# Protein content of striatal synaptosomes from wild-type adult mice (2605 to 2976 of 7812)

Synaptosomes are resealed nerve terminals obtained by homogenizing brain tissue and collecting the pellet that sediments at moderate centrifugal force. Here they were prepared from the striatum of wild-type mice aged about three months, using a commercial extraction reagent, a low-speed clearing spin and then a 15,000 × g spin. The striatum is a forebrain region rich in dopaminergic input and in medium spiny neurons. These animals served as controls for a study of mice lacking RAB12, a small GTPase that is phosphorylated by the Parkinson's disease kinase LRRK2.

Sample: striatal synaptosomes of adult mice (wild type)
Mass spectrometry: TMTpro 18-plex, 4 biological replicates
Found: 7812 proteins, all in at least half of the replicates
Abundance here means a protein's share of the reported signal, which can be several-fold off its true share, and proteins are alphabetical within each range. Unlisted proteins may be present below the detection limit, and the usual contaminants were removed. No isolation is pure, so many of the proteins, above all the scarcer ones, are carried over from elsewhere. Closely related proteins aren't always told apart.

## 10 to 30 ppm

| gene | description | annotated in |
| --- | --- | --- |
| Abcb6 | ATP-binding cassette sub-family B member 6 | cell membrane and mitochondrion |
| Abcf1 | ATP-binding cassette sub-family F member 1 | cytoplasm and nucleus |
| Ablim1 | Ablim1 protein |  |
| Acads | Short-chain specific acyl-CoA dehydrogenase, mitochondrial | mitochondrion |
| Acbd3 | Golgi resident protein GCP60 | Golgi and mitochondrion |
| Ace | Angiotensin-converting enzyme | cell membrane and cytoplasm |
| Acox3 | Peroxisomal acyl-coenzyme A oxidase 3 | peroxisome |
| Acp6 | Lysophosphatidic acid phosphatase type 6 | mitochondrion |
| Acy1 | Aminoacylase-1 | cytoplasm |
| Adck1 | AarF domain-containing protein kinase 1 | mitochondrion |
| Adprh | ADP-ribosylhydrolase ARH1 |  |
| Afdn | Afadin | cell junction and adherens junction |
| Agap1 | Arf-GAP with GTPase, ANK repeat and PH domain-containing protein 1 |  |
| Ahi1 | Jouberin | cytoplasm and cytoskeleton |
| Aifm3 | Apoptosis-inducing factor 3 | mitochondrion |
| Akap1 | A-kinase anchor protein 1, mitochondrial | mitochondrion and endoplasmic reticulum |
| Aldh18a1 | Delta-1-pyrroline-5-carboxylate synthase | mitochondrion |
| Aldh3b1 | Aldehyde dehydrogenase family 3 member B1 | cell membrane |
| Amer2 | APC membrane recruitment protein 2 | cell membrane |
| Ankfy1 | Rabankyrin-5 | cytoplasm and endosome membrane |
| Ap3s1 | AP-3 complex subunit sigma-1 | Golgi and cytoplasmic vesicle membrane |
| Aplp1 | Amyloid beta precursor like protein 1 | cell membrane and cytoplasm |
| Apod | Apolipoprotein D | secreted |
| Arfgef3 | Brefeldin A-inhibited guanine nucleotide-exchange protein 3 | cytoplasmic vesicle and secretory vesicle |
| Arhgap21 | Rho GTPase-activating protein 21 |  |
| Arhgap23 | Rho GTPase-activating protein 23 |  |
| Arhgdib | Rho GDP-dissociation inhibitor 2 | cytoplasm and cytosol |
| Arhgef25 | Rho guanine nucleotide exchange factor 25 |  |
| Arhgef4 | Rho guanine nucleotide exchange factor 4 | cytoplasm |
| Armc8 | Armadillo repeat-containing protein 8 | nucleus and cytoplasm |
| Arpin | Arpin | cell projection and lamellipodium |
| Asl | Argininosuccinate lyase |  |
| Atat1 | Alpha-tubulin N-acetyltransferase 1 | cytoplasm and membrane |
| Atp2c1 | Calcium-transporting ATPase type 2C member 1 | Golgi |
| Atp5pf | ATP synthase peripheral stalk subunit F6, mitochondrial | mitochondrion |
| Atp6ap2 | Renin receptor | endoplasmic reticulum and lysosome |
| Atxn2l | Ataxin-2-like protein | membrane and cytoplasm |
| Bcap29 | B-cell receptor-associated protein 29 | endoplasmic reticulum |
| Bles03 | UPF0696 protein C11orf68 homolog |  |
| Blvrb | Flavin reductase (NADPH) | cytoplasm |
| Btf3 | Transcription factor BTF3 | cytoplasm and nucleus |
| Btf3l4 | Transcription factor BTF3 homolog 4 |  |
| C1qa | Complement C1q subcomponent subunit A | secreted and cell surface |
| C2cd4c | C2 calcium-dependent domain-containing protein 4C |  |
| Cacna1a | Voltage-dependent P/Q-type calcium channel subunit alpha-1A | cell membrane |
| Cad | Multifunctional protein CAD | cytoplasm and nucleus |
| Camkk2 | Calcium/calmodulin-dependent protein kinase kinase 2 | nucleus and cytoplasm |
| Camsap2 | Calmodulin-regulated spectrin-associated protein 2 | cytoplasm and cytoskeleton |
| Cat | Catalase | peroxisome |
| Ccar1 | Cell division cycle and apoptosis regulator protein 1 | cytoplasm and perinuclear region |
| Ccdc112 | Coiled-coil domain-containing protein 112 | cytoplasm and cytoskeleton |
| Ccdc22 | Coiled-coil domain-containing protein 22 | endosome and cytoplasm |
| Ccdc47 | PAT complex subunit CCDC47 | endoplasmic reticulum and rough endoplasmic reticulum membrane |
| Ccdc6 | Coiled-coil domain-containing protein 6 | cytoplasm and cytoskeleton |
| Cd99l2 | CD99 antigen-like protein 2 | cell membrane and cell junction |
| Cdc42ep4 | Cdc42 effector protein 4 | endomembrane system and cytoplasm |
| Cdh10 | Cadherin-10 | cell membrane |
| Cdh11 | Cadherin-11 | cell membrane |
| Cdk16 | Cyclin-dependent kinase 16 | cytoplasm and cytoplasmic vesicle |
| Celf1 | CUGBP Elav-like family member 1 | nucleus and cytoplasm |
| Cenpf | LEK1 |  |
| Cers2 | Ceramide synthase 2 | endoplasmic reticulum |
| Chid1 | Chitinase domain-containing protein 1 | secreted and lysosome |
| Chmp1b | Charged multivesicular body protein 1b |  |
| Chmp2b | Charged multivesicular body protein 2b | cytoplasm and cytosol |
| Chmp5 | Charged multivesicular body protein 5 | cytoplasm and cytosol |
| Clpp | ATP-dependent Clp protease proteolytic subunit, mitochondrial | mitochondrion |
| Clptm1 | Putative lipid scramblase CLPTM1 | membrane |
| Clpx | ATP-dependent clpX-like chaperone, mitochondrial | mitochondrion |
| Cmpk2 | UMP-CMP kinase 2, mitochondrial | mitochondrion |
| Comtd1 | Catechol O-methyltransferase domain-containing protein 1 | membrane |
| Coro7 | Coronin-7 | Golgi and cytoplasmic vesicle |
| Cox7a2l | Cytochrome c oxidase subunit 7A2-like, mitochondrial | mitochondrion |
| Cpeb3 | Cytoplasmic polyadenylation element-binding protein 3 | cytoplasm and nucleus |
| Cpox | Oxygen-dependent coproporphyrinogen-III oxidase, mitochondrial | mitochondrion |
| Cpt2 | Carnitine O-palmitoyltransferase 2, mitochondrial | mitochondrion |
| Cr1l | Complement component receptor 1-like protein | membrane |
| Crocc | Rootletin | cytoplasm and cytoskeleton |
| Crtc1 | CREB-regulated transcription coactivator 1 | cytoplasm and nucleus |
| Csnk1g1 | Casein kinase I isoform gamma-1 | cytoplasm |
| Csnk1g2 | Casein kinase I isoform gamma-2 | cytoplasm and cell cortex |
| Csnk1g3 | Casein kinase I isoform gamma-3 | cytoplasm |
| Ctsa | Lysosomal protective protein | lysosome |
| Cwf19l2 | CWF19-like protein 2 |  |
| Dag1 | Dystroglycan 1 | secreted and extracellular space |
| Daglb | Diacylglycerol lipase-beta | cell membrane |
| Dars | Aspartyl-tRNA synthetase |  |
| Dctn6 | Dynactin subunit 6 | cytoplasm and cytoskeleton |
| Ddx19b | RNA helicase |  |
| Denr | Density-regulated protein | cytoplasm |
| Dgkq | Diacylglycerol kinase theta | cytoplasm and cytosol |
| Dnah8 | Dynein axonemal heavy chain 8 | cytoplasm and cytoskeleton |
| Dock1 | Dedicator of cytokinesis protein 1 | cytoplasm and membrane |
| Dock2 | Dedicator of cytokinesis protein 2 | endomembrane system and cytoplasm |
| Dock4 | Dedicator of cytokinesis protein 4 | cell membrane and cytoplasm |
| Dpp3 | Dipeptidyl peptidase 3 | cytoplasm and cytosol |
| Drd1 | D(1A) dopamine receptor | cell membrane and endoplasmic reticulum |
| Dsp | Desmoplakin | cell junction and desmosome |
| Ech1 | Delta(3,5)-Delta(2,4)-dienoyl-CoA isomerase, mitochondrial | mitochondrion and peroxisome |
| Efr3a | Protein EFR3 homolog A | cell membrane and cytoplasm |
| Ehbp1 | EH domain-binding protein 1 | cytoplasm and membrane |
| Eif1a | Eukaryotic translation initiation factor 1A | cytoplasm |
| Eif1ax | Eukaryotic translation initiation factor 1A, X-chromosomal | cytoplasm |
| Eif3c | Eukaryotic translation initiation factor 3 subunit C | cytoplasm |
| Eif3d | Eukaryotic translation initiation factor 3 subunit D | cytoplasm |
| Eif3j1 | Eukaryotic translation initiation factor 3 subunit J-A | cytoplasm |
| Elavl3 | ELAV-like protein 3 |  |
| Eml2 | Echinoderm microtubule-associated protein-like 2 | cytoplasm and cytoskeleton |
| Enah | Protein enabled homolog | cytoplasm and cytoskeleton |
| Ensa | Alpha-endosulfine | cytoplasm |
| Ephb2 | Ephrin type-B receptor 2 | cell membrane and cell projection |
| Eps15 | Epidermal growth factor receptor substrate 15 | cytoplasm and cell membrane |
| Ergic1 | Endoplasmic reticulum-Golgi intermediate compartment protein 1 | endoplasmic reticulum and Golgi |
| Esyt2 | Extended synaptotagmin-2 | cell membrane and endoplasmic reticulum |
| Evi5l | Ecotropic viral integration site 5-like |  |
| Fads2 | Acyl-CoA 6-desaturase | endoplasmic reticulum |
| Faf2 | FAS-associated factor 2 | cytoplasm and lipid droplet |
| Fah | Fumarylacetoacetase |  |
| Fam114a2 | Protein FAM114A2 |  |
| Farsa | Phenylalanine--tRNA ligase alpha subunit | cytoplasm |
| Fbxl20 | F-box/LRR-repeat protein 20 | cytoplasm |
| Fermt2 | Fermitin family homolog 2 | cytoplasm and cell cortex |
| Fgr | Tyrosine-protein kinase Fgr | cell membrane and cell projection |
| Fh1 |  |  |
| Fhit | Bis(5'-adenosyl)-triphosphatase | cytoplasm and nucleus |
| Fibp | Acidic fibroblast growth factor intracellular-binding protein | nucleus and endomembrane system |
| Fryl | FRY-like transcription coactivator |  |
| Fsip2 | Fibrous sheath-interacting protein 2 |  |
| Gabrb1 | Gamma-aminobutyric acid receptor subunit beta-1 | postsynaptic cell membrane and cell membrane |
| Gabrg2 | Gamma-aminobutyric acid receptor subunit gamma-2 | postsynaptic cell membrane and cell membrane |
| Gcn1 | Stalled ribosome sensor GCN1 | cytoplasm |
| Ggct | Gamma-glutamylcyclotransferase |  |
| Gigyf1 | GRB10-interacting GYF protein 1 |  |
| Gjb6 | Gap junction beta-6 protein | cell membrane and cell junction |
| Glrx | Glutaredoxin-1 | cytoplasm |
| Gm10320 | Predicted pseudogene 10320 |  |
| Gm17190 | Predicted gene 17190 |  |
| Gm49342 | Inosine phosphorylase |  |
| Gpr107 | Protein GPR107 | cell membrane and Golgi |
| Gpt2 | Alanine aminotransferase 2 |  |
| Grik3 | Glutamate receptor ionotropic, kainate 3 | cell membrane and postsynaptic cell membrane |
| Grin2a | Glutamate receptor ionotropic, NMDA 2A | cell projection and dendritic spine |
| Gucy1a2 | Guanylate cyclase |  |
| Guk1 | Guanylate kinase | photoreceptor inner segment and cytoplasm |
| Hacd2 | Very-long-chain (3R)-3-hydroxyacyl-CoA dehydratase 2 | endoplasmic reticulum |
| Hip1 | Huntingtin-interacting protein 1 | cytoplasm and nucleus |
| Hnrnpf | Heterogeneous nuclear ribonucleoprotein F | nucleus and nucleoplasm |
| Homer3 | Homer protein homolog 3 | cytoplasm and postsynaptic density |
| Hscb | Iron-sulfur cluster co-chaperone protein HscB | cytoplasm and mitochondrion |
| Hsdl2 | Hydroxysteroid dehydrogenase-like protein 2 | peroxisome and mitochondrion |
| Ica1 | Islet cell autoantigen 1 | cytoplasm and cytosol |
| Ilf2 | Interleukin enhancer-binding factor 2 | nucleus and nucleolus |
| Inpp1 | Inositol polyphosphate 1-phosphatase |  |
| Inpp5f | Phosphatidylinositide phosphatase SAC2 | membrane and clathrin-coated pit |
| Inpp5j | Phosphatidylinositol 4,5-bisphosphate 5-phosphatase A | cytoplasm |
| Ipo9 | Importin-9 | cytoplasm and nucleus |
| Jam2 | Junctional adhesion molecule B | cell membrane and cell junction |
| Khsrp | Far upstream element-binding protein 2 | nucleus and cytoplasm |
| Kiaa1549 | UPF0606 protein KIAA1549 | membrane and cell projection |
| Kif1c | Kinesin-like protein KIF1C | cytoplasm and cytoskeleton |
| Kif3b | Kinesin-like protein KIF3B | cytoplasm and cytoskeleton |
| Kifbp | KIF-binding protein | cytoplasm and cytoskeleton |
| Lgmn | Legumain | lysosome |
| Lman1 | Protein ERGIC-53 | endoplasmic reticulum and Golgi |
| Lmna | Prelamin-A/C | nucleus and nucleoplasm |
| Lrba | Lipopolysaccharide-responsive and beige-like anchor protein | cell membrane and endoplasmic reticulum |
| Lrp1b | Low-density lipoprotein receptor-related protein 1B | membrane |
| Lrrc40 | Leucine-rich repeat-containing protein 40 |  |
| Lrrc4c | Leucine-rich repeat-containing protein 4C | postsynaptic cell membrane |
| Lxn | Latexin | cytoplasm |
| Lzts3 | Leucine zipper putative tumor suppressor 3 | synapse and postsynaptic density |
| Map1s | Microtubule-associated protein 1S | nucleus and cytoplasm |
| Map7 | Ensconsin | cytoplasm and perinuclear region |
| Map9 | Microtubule-associated protein 9 | cytoplasm and cytoskeleton |
| Mcf2l | Guanine nucleotide exchange factor DBS |  |
| Micu3 | Calcium uptake protein 3, mitochondrial | mitochondrion |
| Mmab | Corrinoid adenosyltransferase MMAB | mitochondrion |
| Mogs | Mannosyl-oligosaccharide glucosidase | endoplasmic reticulum |
| Mpst | 3-mercaptopyruvate sulfurtransferase | cytoplasm and mitochondrion |
| Mrps2 | Small ribosomal subunit protein uS2m | mitochondrion |
| Mrps28 | Small ribosomal subunit protein bS1m | mitochondrion |
| Mrps34 | Small ribosomal subunit protein mS34 | mitochondrion |
| Mrtfb | Myocardin-related transcription factor B | nucleus |
| Myo1b | Myo1b protein |  |
| Naa25 | N-alpha-acetyltransferase 25, NatB auxiliary subunit | cytoplasm |
| Naa50 | N-alpha-acetyltransferase 50 | cytoplasm and nucleus |
| Nae1 | NEDD8-activating enzyme E1 regulatory subunit | cell membrane |
| Ncln | BOS complex subunit NCLN | endoplasmic reticulum |
| Ncstn | Nicastrin | membrane and cytoplasmic vesicle membrane |
| Ndufa1 | NADH dehydrogenase [ubiquinone] 1 alpha subcomplex subunit 1 | mitochondrion |
| Necab1 | N-terminal EF-hand calcium-binding protein 1 | cytoplasm |
| Nemf | Ribosome quality control complex subunit NEMF | cytoplasm and cytosol |
| Neo1 | Neogenin | cell membrane |
| Nipsnap3b |  |  |
| Nisch | Nischarin | cell membrane and cytoplasm |
| Nmt2 | Glycylpeptide N-tetradecanoyltransferase 2 | cytoplasm and membrane |
| Nol3 | Nucleolar protein 3 | cytoplasm and mitochondrion |
| Nova2 | RNA-binding protein Nova-2 | nucleus |
| Nrf1 | Nrf1 protein |  |
| Nt5e | 5'-nucleotidase | cell membrane |
| Ntng1 | Netrin-G1 | cell membrane |
| Ntrk3 | NT-3 growth factor receptor | membrane |
| Nucb1 | Nucleobindin-1 | Golgi and cytoplasm |
| Nudt2 | Bis(5'-nucleosyl)-tetraphosphatase [asymmetrical] |  |
| Numb | Protein numb homolog | cell membrane and endosome membrane |
| Pabpc1l | Polyadenylate-binding protein 1-like | cytoplasm |
| Pbp2 | Phosphatidylethanolamine-binding protein 2 | cytoplasm |
| Pcyox1 | Prenylcysteine oxidase 1 | lysosome |
| Pdcd10 | Programmed cell death protein 10 | cytoplasm and Golgi |
| Pdpr | Pyruvate dehydrogenase phosphatase regulatory subunit, mitochondrial | mitochondrion |
| Pfdn5 | Prefoldin subunit 5 | nucleus |
| Pgm3 | Phosphoacetylglucosamine mutase |  |
| Phrf1 | PHD and RING finger domain-containing protein 1 |  |
| Pip4p1 | Type 1 phosphatidylinositol 4,5-bisphosphate 4-phosphatase | late endosome membrane and lysosome |
| Pkn1 | Serine/threonine-protein kinase N1 | cytoplasm and nucleus |
| Plch2 | 1-phosphatidylinositol 4,5-bisphosphate phosphodiesterase eta-2 | cytoplasm and cell membrane |
| Pld5 | Inactive phospholipase D5 | membrane |
| Plekha6 | Pleckstrin homology domain-containing family A member 6 |  |
| Plxnd1 | Plexin-D1 | cell membrane and cell projection |
| Pmm1 | Phosphomannomutase 1 | cytoplasm |
| Pmpca | Mitochondrial-processing peptidase subunit alpha | mitochondrion |
| Pnpla8 | Calcium-independent phospholipase A2-gamma | endoplasmic reticulum and mitochondrion |
| Ppm1e | Protein phosphatase 1E | nucleus and cytoplasm |
| Ppp1r12a | Protein phosphatase 1 regulatory subunit 12A | cytoplasm and cytoskeleton |
| Ppp1r2 | Protein phosphatase inhibitor 2 |  |
| Ppp6c | Serine/threonine-protein phosphatase 6 catalytic subunit | mitochondrion and cytoplasm |
| Ppp6r3 | Serine/threonine-protein phosphatase 6 regulatory subunit 3 | cytoplasm and nucleus |
| Prelid3a | PRELI domain containing protein 3A | mitochondrion |
| Prkcq | Protein kinase C theta type | cytoplasm and cell membrane |
| Pspc1 | Paraspeckle component 1 | nucleus and nucleolus |
| Ptpn23 | Tyrosine-protein phosphatase non-receptor type 23 | nucleus and cytoplasm |
| Ptpn9 | Tyrosine-protein phosphatase non-receptor type 9 | cytoplasm |
| Ptpre | Receptor-type tyrosine-protein phosphatase epsilon | cell membrane and cytoplasm |
| Ptprf | Receptor-type tyrosine-protein phosphatase F | membrane |
| Ptrh2 | Peptidyl-tRNA hydrolase 2, mitochondrial | mitochondrion |
| Q8C3W1 | Uncharacterized protein C1orf198 homolog | cytoplasm |
| Rab23 | Ras-related protein Rab-23 | cell membrane and cytoplasm |
| Rab27b | Ras-related protein Rab-27B | membrane and late endosome |
| Rab33a | Ras-related protein Rab-33A | cell membrane |
| Rab9 | RAB9, member RAS oncogene family |  |
| Rab9a | Ras-related protein Rab-9A | cell membrane and endoplasmic reticulum |
| Rabl6 | Rab-like protein 6 | nucleus and cytoplasm |
| Ralbp1 | RalA-binding protein 1 | cell membrane and cytoplasm |
| Ralgapa1 | Garnl1 protein |  |
| Rapgef6 | Rap guanine nucleotide exchange factor (GEF) 6 |  |
| Rbsn | Rabenosyn-5 | cell membrane and early endosome membrane |
| Reep1 | Receptor expression-enhancing protein 1 | membrane and mitochondrion |
| Ric8a | Chaperone Ric-8A | cytoplasm and cell cortex |
| Rilpl1 | RILP-like protein 1 | cytoplasm and cytosol |
| Rimbp2 | RIMS-binding protein 2 | cell membrane and synapse |
| Robo2 | Roundabout homolog 2 | membrane |
| Romo1 | Reactive oxygen species modulator 1 | mitochondrion |
| Rp2 | Protein XRP2 | cell membrane and cell projection |
| Rpl27a | Large ribosomal subunit protein uL15 | cytoplasm |
| Rpl30 | Large ribosomal subunit protein eL30 | cytoplasm |
| Rpl31 | Large ribosomal subunit protein eL31 | cytoplasm |
| Rpl36a | Large ribosomal subunit protein eL42 | cytoplasm |
| Rps20 | Small ribosomal subunit protein uS10 | cytoplasm |
| Rptor | Regulatory-associated protein of mTOR | cytoplasm and lysosome |
| Rragb | Ras-related GTP-binding protein B | cytoplasm and lysosome |
| Rufy1 | RUN and FYVE domain-containing protein 1 | early endosome membrane |
| Rundc3a | RUN domain-containing protein 3A |  |
| Ruvbl2 | RuvB-like 2 | nucleus and nucleoplasm |
| S100a1 | Protein S100-A1 | cytoplasm and sarcoplasmic reticulum |
| S100b | Protein S100-B | cytoplasm and nucleus |
| Sacs | Sacsin | cytoplasm |
| Sbf2 | Myotubularin-related protein 13 | cytoplasm and perinuclear region |
| Scap | Sterol regulatory element-binding protein cleavage-activating protein | endoplasmic reticulum and Golgi |
| Scfd1 | Sec1 family domain-containing protein 1 | cytoplasm and endoplasmic reticulum |
| Scg2 | Secretogranin-2 | secreted |
| Scn3b | Sodium channel regulatory subunit beta-3 | cell membrane |
| Sdk2 | Protein sidekick-2 | cell membrane and synapse |
| Sec14l2 | SEC14-like protein 2 | cytoplasm and nucleus |
| Sec24b | Sec24-related gene family, member B (S. cerevisiae) |  |
| Sec24c | MKIAA0079 protein |  |
| Sec31b | Protein transport protein Sec31B | cytoplasm and cytoplasmic vesicle |
| Sec61a1 | Protein transport protein Sec61 subunit alpha isoform 1 | endoplasmic reticulum |
| Sec61a2 | Protein transport protein Sec61 subunit alpha isoform 2 | endoplasmic reticulum |
| Sec62 | Translocation protein SEC62 | endoplasmic reticulum |
| Selenow | Selenoprotein W | cytoplasm |
| Sema4b | Semaphorin-4B | membrane |
| Sema4d | Semaphorin-4D | cell membrane |
| Sfpq | Splicing factor, proline- and glutamine-rich | nucleus and cytoplasm |
| Sgo2a | Shugoshin 2A | nucleus and chromosome |
| Sgpl1 | Sphingosine-1-phosphate lyase 1 | endoplasmic reticulum |
| Sgta | Small glutamine-rich tetratricopeptide repeat-containing protein alpha | cytoplasm and nucleus |
| Shank1 | SH3 and multiple ankyrin repeat domains protein 1 | cytoplasm and synapse |
| Shisa7 | Protein shisa-7 | postsynaptic density membrane |
| Sik1 | Serine/threonine-protein kinase SIK1 | cytoplasm and nucleus |
| Sik2 | Serine/threonine-protein kinase SIK2 | cytoplasm |
| Skap2 | Src kinase-associated phosphoprotein 2 | cytoplasm |
| Slc14a1 | Urea transporter 1 | cell membrane and basolateral cell membrane |
| Slc16a7 | Monocarboxylate transporter 2 | cell membrane and cytoplasm |
| Slc22a23 | Solute carrier family 22 member 23 | membrane |
| Slc27a4 | Long-chain fatty acid transport protein 4 | endoplasmic reticulum |
| Slc2a13 | Proton myo-inositol cotransporter | cell membrane |
| Slc30a1 | Proton-coupled zinc antiporter SLC30A1 | cell membrane and basolateral cell membrane |
| Slc38a1 | Sodium-coupled neutral amino acid symporter 1 | cell membrane |
| Slc39a12 | Zinc transporter ZIP12 | membrane |
| Slc39a6 | Zinc transporter ZIP6 | cell membrane and cell projection |
| Slc43a2 | Large neutral amino acids transporter small subunit 4 | cell membrane and basolateral cell membrane |
| Slc5a7 | High affinity choline transporter 1 | presynaptic cell membrane and cell projection |
| Slc7a14 | Solute carrier family 7 member 14 | lysosome |
| Slc7a5 | Large neutral amino acids transporter small subunit 1 | apical cell membrane and cell membrane |
| Slmap | Sarcolemmal membrane-associated protein | cell membrane and sarcolemma |
| Smyd5 | Protein-lysine N-trimethyltransferase SMYD5 | cytoplasm |
| Snap29 | Synaptosomal-associated protein 29 | cytoplasm and Golgi |
| Snx4 | Sorting nexin-4 | early endosome and early endosome membrane |
| Snx5 | Sorting nexin-5 | endosome and early endosome |
| Sorbs2 | Sorbin and SH3 domain-containing protein 2 | cytoplasm and perinuclear region |
| Spcs2 | Signal peptidase complex subunit 2 | endoplasmic reticulum |
| Spg7 | Mitochondrial inner membrane m-AAA protease component paraplegin | mitochondrion |
| Spock2 | Testican-2 | secreted and extracellular space |
| Srgap1 | SLIT-ROBO Rho GTPase-activating protein 1 |  |
| Srpk2 | SRSF protein kinase 2 | cytoplasm and nucleus |
| Srsf3 | Serine/arginine-rich splicing factor 3 | nucleus and cytoplasm |
| Stk38l | Serine/threonine-protein kinase 38-like | cytoplasm and cytoskeleton |
| Stn1 | CST complex subunit STN1 | nucleus and chromosome |
| Stum | Protein stum homolog | membrane |
| Stx3 | Syntaxin-3 | membrane and photoreceptor inner segment |
| Stxbp6 | Syntaxin-binding protein 6 | cytoplasm and membrane |
| Susd2 | Sushi domain-containing protein 2 | cell membrane |
| Svip | Small VCP/p97-interacting protein | membrane and smooth endoplasmic reticulum membrane |
| Synrg | Synergin gamma | cytoplasm and cytosol |
| Syt3 | Synaptotagmin-3 | cell membrane and cytoplasmic vesicle |
| Syt6 | Synaptotagmin-6 | cytoplasmic vesicle and secretory vesicle |
| Tagln2 | Transgelin-2 |  |
| Tanc2 | Protein TANC2 | cell projection and dendritic spine |
| Tars1 | Threonine--tRNA ligase 1, cytoplasmic | cytoplasm |
| Tax1bp1 | Tax1-binding protein 1 homolog | cytoplasm and mitochondrion |
| Tbca | Tubulin-specific chaperone A | cytoplasm and cytoskeleton |
| Tceal3 | Transcription elongation factor A protein-like 3 | nucleus |
| Tceal5 | Transcription elongation factor A protein-like 5 | nucleus |
| Tdrkh | Tudor and KH domain-containing protein | cytoplasm and mitochondrion |
| Tenm3 | Teneurin-3 | cell membrane and cell projection |
| Timm17b | Mitochondrial import inner membrane translocase subunit Tim17-B | mitochondrion |
| Tm9sf3 | Transmembrane 9 superfamily member 3 | membrane |
| Tmed4 | Transmembrane emp24 domain-containing protein 4 | endoplasmic reticulum |
| Tmed7 | Transmembrane p24-trafficking protein 7 |  |
| Tmem163 | Transmembrane protein 163 | cytoplasmic vesicle and secretory vesicle |
| Tmem178a | Transmembrane protein 178A | endoplasmic reticulum |
| Tmem43 | Transmembrane protein 43 | endoplasmic reticulum and nucleus |
| Tmsb10 | Thymosin beta-10 | cytoplasm and cytoskeleton |
| Tomm34 | Mitochondrial import receptor subunit TOM34 | cytoplasm and mitochondrion |
| Tomm5 | Mitochondrial import receptor subunit TOM5 homolog | mitochondrion |
| Traf3 | TNF receptor-associated factor 3 | cytoplasm and endosome |
| Trappc10 | Trafficking protein particle complex subunit 10 | Golgi |
| Trappc5 | Trafficking protein particle complex subunit 5 | Golgi and endoplasmic reticulum |
| Trim9 | E3 ubiquitin-protein ligase TRIM9 | cytoplasm and cell projection |
| Tsc22d1 | TSC22 domain family protein 1 | cytoplasm and nucleus |
| Ttc19 | Tetratricopeptide repeat protein 19, mitochondrial | mitochondrion |
| Ttc9 | Tetratricopeptide repeat protein 9A |  |
| Tyw1 | S-adenosyl-L-methionine-dependent tRNA 4-demethylwyosine synthase TYW1 |  |
| Uba6 | Ubiquitin-like modifier-activating enzyme 6 |  |
| Ube2z | Ubiquitin-conjugating enzyme E2 Z | cytoplasm and nucleus |
| Ubfd1 | Ubiquitin domain-containing protein UBFD1 |  |
| Unc13c | Protein unc-13 homolog C | cytoplasm and membrane |
| Uqcc1 | Ubiquinol-cytochrome c reductase complex assembly factor 1 | mitochondrion and cytoplasmic vesicle |
| Usp24 | Ubiquitin carboxyl-terminal hydrolase 24 |  |
| Vcpip1 | Deubiquitinating protein VCPIP1 | nucleus and cytoplasm |
| Vps28 | Vacuolar protein sorting-associated protein 28 homolog | cell membrane and late endosome membrane |
| Vps33a | Vacuolar protein sorting-associated protein 33A | cytoplasmic vesicle and late endosome membrane |
| Vps36 | Vacuolar protein-sorting-associated protein 36 | cytoplasm and endosome |
| Vps4a | Vacuolar protein sorting-associated protein 4A | late endosome membrane and midbody |
| Vti1a | Vesicle transport through interaction with t-SNAREs homolog 1A |  |
| Wdr44 | WD repeat-containing protein 44 | cytoplasm and cytosol |
| Wdr45b | WD repeat domain phosphoinositide-interacting protein 3 | preautophagosomal structure and lysosome |
| Wdr54 | WD repeat-containing protein 54 | vesicle and cytoplasm |
| Wipi2 | WD repeat domain phosphoinositide-interacting protein 2 | preautophagosomal structure membrane |
| Zc3h15 | Zinc finger CCCH domain-containing protein 15 | cytoplasm and nucleus |
| Zmpste24 | CAAX prenyl protease 1 homolog | endoplasmic reticulum and nucleus |
| Zmynd11 | Zinc finger MYND domain-containing protein 11 | nucleus and chromosome |